# gnb-1 – Guanine nucleotide-binding protein beta subunit in Neurospora crassa [F5HH30]

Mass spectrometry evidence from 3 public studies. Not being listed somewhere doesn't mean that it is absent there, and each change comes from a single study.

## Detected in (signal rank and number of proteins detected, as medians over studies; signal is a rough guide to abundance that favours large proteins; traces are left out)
conidia	#740 of 3600 (1 study)
mycelium	#760 of 3600 (1 study)
cultured cells	#970 of 3200 (2 studies, 850 to 1100)